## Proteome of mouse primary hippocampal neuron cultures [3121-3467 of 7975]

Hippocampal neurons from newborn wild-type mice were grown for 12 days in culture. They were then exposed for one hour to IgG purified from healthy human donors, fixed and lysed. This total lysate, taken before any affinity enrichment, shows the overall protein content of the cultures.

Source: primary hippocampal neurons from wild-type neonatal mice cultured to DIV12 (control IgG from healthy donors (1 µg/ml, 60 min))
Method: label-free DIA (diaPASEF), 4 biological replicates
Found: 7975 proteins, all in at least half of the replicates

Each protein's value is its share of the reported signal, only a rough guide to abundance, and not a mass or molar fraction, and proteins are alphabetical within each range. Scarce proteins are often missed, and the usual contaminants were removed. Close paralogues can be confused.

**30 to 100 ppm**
RIKEN cDNA 2310061I04 gene (2310061I04Rik); Angio-associated migratory protein (Aamp); Alanine--tRNA ligase, mitochondrial (Aars2); ATP-binding cassette sub-family B member 6 (Abcb6); Iron-sulfur clusters transporter ABCB7, mitochondrial (Abcb7); ATP-binding cassette sub-family F member 3 (Abcf3); 1-acylglycerol-3-phosphate O-acyltransferase ABHD5 (Abhd5); BRISC complex subunit Abraxas 2 (Abraxas2); Malonate--CoA ligase ACSF3, mitochondrial (Acsf3); AarF domain-containing protein kinase 1 (Adck1).
Adenylate cyclase type 9 (Adcy9); Adhesion G-protein coupled receptor G1 (Adgrg1); Adipose-secreted signaling protein (Adissp); 1-acyl-sn-glycerol-3-phosphate acyltransferase epsilon (Agpat5); A-kinase anchor protein 12 (Akap12); A-kinase anchor protein 7 isoform gamma (Akap7); GDP-Man:Man(3)GlcNAc(2)-PP-Dol alpha-1,2-mannosyltransferase (Alg11); N-acetylglucosamine-6-phosphate deacetylase (Amdhd2); AMP deaminase 3 (Ampd3); Ankyrin repeat domain-containing protein 17 (Ankrd17).
Amyloid beta precursor like protein 1 (Aplp1); DCC-interacting protein 13-beta (Appl2); Aquaporin-4 (Aqp4); Serine/threonine-protein kinase A-Raf (Araf); Brefeldin A-inhibited guanine nucleotide-exchange protein 2 (Arfgef2); Rho GTPase-activating protein 5 (Arhgap5); Rho guanine nucleotide exchange factor (GEF) 11 (Arhgef11); Rho guanine nucleotide exchange factor 9 (Arhgef9); ADP-ribosylation factor-like protein 1 (Arl1); ADP-ribosylation factor-like protein 15 (Arl15).
Autophagy-related protein 2 homolog B (Atg2b); Cysteine protease ATG4B (Atg4b); ATP synthase mitochondrial F1 complex assembly factor 1 (Atpaf1); Transcriptional regulator ATRX (Atrx); BAG family molecular chaperone regulator 4 (Bag4); BAG family molecular chaperone regulator 5 (Bag5); B-cell receptor-associated protein 29 (Bcap29); BCL11 transcription factor A (Bcl11a); Vesicle transport protein SEC20 (Bnip1); BolA-like protein 1 (Bola1).
Lys-63-specific deubiquitinase BRCC36 (Brcc3); F-actin-uncapping protein LRRC16A (Carmil1); 3-oxoacyl-[acyl-carrier-protein] reductase (Cbr4); Coiled-coil and C2 domain-containing protein 1A (Cc2d1a); Coiled-coil domain-containing protein 124 (Ccdc124); CD9 antigen (Cd9); Cadherin EGF LAG seven-pass G-type receptor 2 (Celsr2); Coiled-coil-helix-coiled-coil-helix domain-containing protein 2 (Chchd2); Charged multivesicular body protein 3 (Chmp3); Charged multivesicular body protein 7 (Chmp7).
C-type lectin domain family 2 member L (Clec2l); Clavesin-1 (Clvs1); Metal transporter CNNM4 (Cnnm4); Protein canopy homolog 3 (Cnpy3); Conserved oligomeric Golgi complex subunit 5 (Cog5); COMM domain-containing protein 2 (Commd2); COMM domain-containing protein 6 (Commd6); Coatomer subunit epsilon (Cope); COP9 signalosome complex subunit 7b (Cops7b); Coronin-2A (Coro2a).
Cytochrome c oxidase assembly protein COX20, mitochondrial (Cox20); Copine-8 (Cpne8); Protein disulfide isomerase Creld1 (Creld1); Peroxisomal carnitine O-octanoyltransferase (Crot); Quinone oxidoreductase (Cryz); Cleavage stimulation factor subunit 3 (Cstf3); CST complex subunit CTC1 (Ctc1); CTTNBP2 N-terminal-like protein (Cttnbp2nl); RIKEN cDNA D430041D05 gene (D430041D05Rik); Diacylglycerol lipase-beta (Daglb).
m7GpppX diphosphatase (Dcps); Triacylglycerol hydrolase DDHD2 (Ddhd2); Nucleolar RNA helicase 2 (Ddx21); DENN domain-containing protein 11 (Dennd11); Diacylglycerol kinase theta (Dgkq); Dehydrogenase/reductase SDR family member 7 (Dhrs7); Endoribonuclease Dicer (Dicer1); Distal membrane-arm assembly complex protein 2 (Dmac2); ATP synthase subunit s, mitochondrial (Dmac2l); DnaJ homolog subfamily B member 1 (Dnajb1).
DnaJ homolog subfamily B member 6 (Dnajb6); DnaJ homolog subfamily C member 10 (Dnajc10); DNA (cytosine-5)-methyltransferase 1 (Dnmt1); Dymeclin (Dym); Nondiscriminating glutamyl-tRNA synthetase EARS2, mitochondrial (Ears2); Endothelin-converting enzyme 1 (Ece1); Elongation factor-like GTPase 1 (Efl1); Ephrin-B1 (Efnb1); Zinc phosphodiesterase ELAC protein 2 (Elac2); ELMO domain-containing protein 1 (Elmod1).
Very long chain fatty acid elongase 4 (Elovl4); Elongator complex protein 2 (Elp2); Elongator complex protein 4 (Elp4); Alpha-endosulfine (Ensa); Extended synaptotagmin-2 (Esyt2); Exosome complex component RRP41 (Exosc4); 40-kDa huntingtin-associated protein (F8a1); Protein FAM177A1 (Fam177a1); Protein FAM234B (Fam234b); Family with sequence similarity 98, member C (Fam98c).
Fatty acyl-CoA reductase 1 (Far1); RNA 2'-O-methyltransferase FBLL1 (Fbll1); FYVE, RhoGEF and PH domain-containing protein 4 (Fgd4); Peptidyl-prolyl cis-trans isomerase FKBP10 (Fkbp10); Protein farnesyltransferase/geranylgeranyltransferase type-1 subunit alpha (Fnta); Protein farnesyltransferase subunit beta (Fntb); Alpha-(1,6)-fucosyltransferase (Fut8); Polypeptide N-acetylgalactosaminyltransferase 16 (Galnt16); Growth hormone-inducible transmembrane protein (Ghitm); Gap junction alpha-1 protein (Gja1).
Cytokine-like nuclear factor N-PAC (Glyr1); Golgi phosphoprotein 3 (Golph3); G-rich sequence factor 1 (Grsf1); guanylate cyclase (Gucy1a2); Guanylate kinase (Guk1); Histone deacetylase 4 (Hdac4); Hepatoma-derived growth factor-related protein 2 (Hdgfl2); HEAT repeat-containing protein 5B (Heatr5b); E3 ubiquitin-protein ligase HECW2 (Hecw2); Huntingtin-interacting protein 1 (Hip1).
High mobility group nucleosome-binding domain-containing protein 5 (Hmgn5); Heterogeneous nuclear ribonucleoprotein H3 (Hnrnph3); Protein Hook homolog 1 (Hook1); Estradiol 17-beta-dehydrogenase 11 (Hsd17b11); Serine protease HTRA2, mitochondrial (Htra2); Integrin-linked kinase-associated serine/threonine phosphatase 2C (Ilkap); 2-hydroxyacyl-CoA lyase 2 (Ilvbl); Inositol polyphosphate-5-phosphatase A (Inpp5a); Integrator complex subunit 3 (Ints3); Inositol hexakisphosphate kinase 1 (Ip6k1).
Iron-sulfur cluster assembly enzyme ISCU (Iscu); Junction plakoglobin (Jup); Katanin p80 WD40 repeat-containing subunit B1 (Katnb1); A-type voltage-gated potassium channel KCND2 (Kcnd2); ATP-sensitive inward rectifier potassium channel 10 (Kcnj10); UPF0606 protein KIAA1549 (Kiaa1549); Kinesin heavy chain isoform 5A (Kif5a); Importin subunit alpha-1 (Kpna2); Serine beta-lactamase-like protein LACTB, mitochondrial (Lactb); Leucine-rich repeat and immunoglobulin-like domain-containing nogo receptor-interacting protein 2 (Lingo2).
Protein ERGIC-53 (Lman1); Lysosomal cobalamin transport escort protein LMBD1 (Lmbrd1); Low-density lipoprotein receptor-related protein 4 (Lrp4); E3 ubiquitin-protein ligase LRSAM1 (Lrsam1); Cation-dependent mannose-6-phosphate receptor (M6pr); m-AAA protease-interacting protein 1, mitochondrial (Maip1); MAP7 domain-containing protein 2 (Map7d2); Mitogen-activated protein kinase 10 (Mapk10); MAP/microtubule affinity-regulating kinase 4 (Mark4); Megakaryocyte-associated tyrosine-protein kinase (Matk).
DNA replication licensing factor MCM2 (Mcm2); DNA replication licensing factor MCM5 (Mcm5); DNA replication licensing factor MCM7 (Mcm7); Calcium uniporter regulatory subunit MCUb, mitochondrial (Mcub); Mediator of RNA polymerase II transcription subunit 1 (Med1); Malonyl-CoA decarboxylase, mitochondrial (Mlycd); Monocyte to macrophage differentiation factor 2 (Mmd2); Adenylyltransferase and sulfurtransferase MOCS3 (Mocs3); Mortality factor 4-like protein 1 (Morf4l1); Ras-related protein M-Ras (Mras).
Large ribosomal subunit protein uL1m (Mrpl1); Large ribosomal subunit protein bL27m (Mrpl27); Large ribosomal subunit protein uL30m (Mrpl30); Large ribosomal subunit protein mL40 (Mrpl40); Large ribosomal subunit protein mL63 (Mrpl57); Large ribosomal subunit protein mL66 (Mrps18a); Small ribosomal subunit protein mS40 (Mrps18b); Small ribosomal subunit protein uS3m (Mrps24); RNA-binding protein Musashi homolog 2 (Msi2); S-methyl-5'-thioadenosine phosphorylase (Mtap).
Translation initiation factor IF-2, mitochondrial (Mtif2); Phosphatidylinositol-3-phosphate phosphatase MTMR1 (Mtmr1); Phosphatidylinositol-3,5-bisphosphate 3-phosphatase MTMR6 (Mtmr6); Exosome RNA helicase MTR4 (Mtrex); Myeloid-derived growth factor (Mydgf); Myosin light chain 6B (Myl6b); Unconventional myosin-Ic (Myo1c); N-alpha-acetyltransferase 20 (Naa20); Nicotinamide phosphoribosyltransferase (Nampt); Asparaginyl-tRNA synthetase (Nars2).
Nuclear cap-binding protein subunit 1 (Ncbp1); Ncbp2 antisense 2 (head to head) (Ncbp2as2); Neurofilament heavy polypeptide (Nefh); Serine/threonine-protein kinase Nek9 (Nek9); Neudesin (Nenf); NmrA-like family domain-containing protein 1 (Nmral1); Nucleolar protein 3 (Nol3); Neural proliferation differentiation and control protein 1 (Npdc1); Neurogranin (Nrgn); Neuritin (Nrn1).
5'(3')-deoxyribonucleotidase, mitochondrial (Nt5m); ADP-ribose pyrophosphatase, mitochondrial (Nudt9); Nuclear RNA export factor 1 (Nxf1); Optic atrophy 3 protein homolog (Opa3); Palmdelphin (Palmd); Poly(ADP-ribose) glycohydrolase (Parg); Probable proline--tRNA ligase, mitochondrial (Pars2); Poly(rC)-binding protein 3 (Pcbp3); Protocadherin 17 (Pcdh17); Protocadherin 7 (Pcdh7).
Protocadherin gamma A11 (Pcdhga11); Pcdhgc5 protein (Pcdhgc5); PEST proteolytic signal-containing nuclear protein (Pcnp); PHD finger-like domain-containing protein 5A (Phf5a); GPI-anchor transamidase (Pigk); Phosphatidylinositol 3-kinase catalytic subunit type 3 (Pik3c3); 1-phosphatidylinositol 3-phosphate 5-kinase (Pikfyve); Phosphatidylinositol 5-phosphate 4-kinase type-2 gamma (Pip4k2c); Putative phospholipase B-like 2 (Plbd2); 1-phosphatidylinositol 4,5-bisphosphate phosphodiesterase eta-2 (Plch2).
Pleiotropic regulator 1 (Plrg1); Plexin-B1 (Plxnb1); Phosphomevalonate kinase (Pmvk); Podocalyxin-like protein 2 (Podxl2); DNA-directed RNA polymerase II subunit RPB2 (Polr2b); DNA-directed RNA polymerase II subunit RPB3 (Polr2c); Protein phosphatase 1 regulatory subunit 12C (Ppp1r12c); Protein phosphatase 1 regulatory subunit 1A (Ppp1r1a); Serine/threonine-protein phosphatase 2A 55 kDa regulatory subunit B delta isoform (Ppp2r2d); Serine/threonine-protein phosphatase 6 regulatory subunit 2 (Ppp6r2).
Palmitoyl-protein thioesterase 1 (Ppt1); Protein tyrosine phosphatase type IVA 2 (Ptp4a2); Tyrosine-protein phosphatase non-receptor type 1 (Ptpn1); Receptor-type tyrosine-protein phosphatase-like N (Ptprn); UPF0235 protein C15orf40 homolog (Q9CRC3); Glutamyl-tRNA(Gln) amidotransferase subunit A, mitochondrial (Qrsl1); Ras-related protein Rab-8B (Rab8b); Rab GTPase-activating protein 1-like (Rabgap1l); Rab5 GDP/GTP exchange factor (Rabgef1); Double-strand-break repair protein rad21 homolog (Rad21).
mRNA export factor (Rae1); Ran-binding protein 6 (Ranbp6); Rap guanine nucleotide exchange factor (GEF) 1 (Rapgef1); Rap guanine nucleotide exchange factor 4 (Rapgef4); Rap guanine nucleotide exchange factor-like 1 (Rapgefl1); Probable arginine--tRNA ligase, mitochondrial (Rars2); Ribonucleoprotein PTB-binding 1 (Raver1); RNA-binding protein 25 (Rbm25); RNA-binding protein 42 (Rbm42); Regulator of chromosome condensation (Rcc1).
Repulsive guidance molecule A (Rgma); Roundabout homolog 2 (Robo2); Protein XRP2 (Rp2); RNA polymerase II-associated protein 3 (Rpap3); Regulation of nuclear pre-mRNA domain-containing protein 1B (Rprd1b); Ras-related GTP-binding protein A (Rraga); Ribosomal L1 domain-containing protein 1 (Rsl1d1); RUN domain-containing protein 3B (Rundc3b); RWD domain-containing protein 1 (Rwdd1); SUMO-activating enzyme subunit 1 (Sae1).
Sarcosine dehydrogenase, mitochondrial (Sardh); Ribosome maturation protein SBDS (Sbds); S phase cyclin A-associated protein in the ER (Scaper); Sodium channel regulatory subunit beta-2 (Scn2b); N-terminal kinase-like protein (Scyl1); Stromal cell-derived factor 2 (Sdf2); Succinate dehydrogenase assembly factor 2, mitochondrial (Sdhaf2); Protein transport protein Sec23B (Sec23b); SEC24 homolog D, COPII coat complex component (Sec24d); Protein transport protein Sec61 subunit gamma (Sec61g).
Translocation protein SEC62 (Sec62); Selenoprotein F (Selenof); Semaphorin-4A (Sema4a); Serine incorporator 1 (Serinc1); Signal-induced proliferation-associated 1-like protein 1 (Sipa1l1); Signal-induced proliferation-associated 1-like protein 3 (Sipa1l3); Excitatory amino acid transporter 3 (Slc1a1); Equilibrative nucleoside transporter 2 (Slc29a2); Proton-coupled zinc antiporter SLC30A1 (Slc30a1); SLIT and NTRK-like protein 1 (Slitrk1).
Mothers against decapentaplegic homolog 2 (Smad2); Structural maintenance of chromosomes protein 1A (Smc1a); Small integral membrane protein 12 (Smim12); Protein-lysine N-trimethyltransferase SMYD5 (Smyd5); Small nuclear ribonucleoprotein Sm D1 (Snrpd1); Son of sevenless homolog 1 (Sos1); SPARC-like protein 1 (Sparcl1); Spermatogenesis-associated protein 13 (Spata13); Cytospin-B (Specc1); Cytospin-A (Specc1l).
Testican-2 (Spock2); Signal peptide peptidase-like 2B (Sppl2b); Signal recognition particle subunit SRP54 (Srp54); Signal recognition particle 9 kDa protein (Srp9); Single-stranded DNA-binding protein, mitochondrial (Ssbp1); Translocon-associated protein subunit gamma (Ssr3); Alpha-N-acetylgalactosaminide alpha-2,6-sialyltransferase 5 (St6galnac5); Stromal interaction molecule 2 (Stim2); Serine/threonine-protein kinase 32C (Stk32c); Stomatin (Stom).
Syntaxin-8 (Stx8); Inactive C-alpha-formylglycine-generating enzyme 2 (Sumf2); Surfeit locus protein 6 (Surf6); Synaptonemal complex protein 1 (Sycp1); Tubulin-specific chaperone E (Tbce); TRPM8 channel-associated factor 1 (Tcaf1); Treacle protein (Tcof1); Teneurin-1 (Tenm1); Testis-expressed protein 10 (Tex10); Protein THEM6 (Them6).
THO complex subunit 1 (Thoc1); THO complex subunit 3 (Thoc3); Thrombospondin type-1 domain-containing protein 7A (Thsd7a); Rho guanine nucleotide exchange factor TIAM1 (Tiam1); Mitochondrial import inner membrane translocase subunit Tim17-B (Timm17b); Transmembrane 7 superfamily member 3 (Tm7sf3); Transmembrane protein 106B (Tmem106b); Protein O-mannosyl-transferase TMTC3 (Tmtc3); Tenascin (Tnc); Mitochondrial import receptor subunit TOM20 homolog (Tomm20).
Transformer-2 protein homolog alpha (Tra2a); Trafficking protein particle complex subunit 10 (Trappc10); Trafficking protein particle complex subunit 6B (Trappc6b); Multifunctional methyltransferase subunit TRM112-like protein (Trmt112); Mitochondrial tRNA-specific 2-thiouridylase 1 (Trmu); CCA tRNA nucleotidyltransferase 1, mitochondrial (Trnt1); Transient receptor potential cation channel subfamily V member 2 (Trpv2); Tuberin (Tsc2); Tetraspanin-18 (Tspan18); Tetraspanin-6 (Tspan6).
Testis-specific Y-encoded-like protein 4 (Tspyl4); Tetratricopeptide repeat protein 19, mitochondrial (Ttc19); E3 ubiquitin-protein ligase TTC3 (Ttc3); Protein tweety homolog 1 (Ttyh1); Terminal uridylyltransferase 7 (Tut7); Ubiquitin-like modifier-activating enzyme 6 (Uba6); Ubiquitin-conjugating enzyme E2 D2 (Ube2d2); Ubiquitin-conjugating enzyme E2 J1 (Ube2j1); Ubiquitin-conjugating enzyme E2 Q1 (Ube2q1); Ubiquitin-conjugating enzyme E2 variant 2 (Ube2v2).
Ubiquitin-like domain-containing CTD phosphatase 1 (Ublcp1); Upstream-binding protein 1 (Ubp1); E3 ubiquitin-protein ligase UBR3 (Ubr3); Ubiquitin-conjugating enzyme E2 variant 3 (Uevld); Vesicle-associated membrane protein 4 (Vamp4); Vascular cell adhesion protein 1 (Vcam1); Intermembrane lipid transfer protein VPS13A (Vps13a); Intermembrane lipid transfer protein VPS13C (Vps13c); Vacuolar protein sorting-associated protein 37B (Vps37b); Vacuolar protein sorting-associated protein 37C (Vps37c).
WW domain-binding protein 11 (Wbp11); WD repeat-containing protein 11 (Wdr11); 5'-3' exoribonuclease 2 (Xrn2); YLP motif-containing protein 1 (Ylpm1); Zinc finger, MYND-type containing 8 (Zmynd8); Zinc finger protein 512 (Znf512); E3 ubiquitin-protein ligase ZNF598 (Znf598).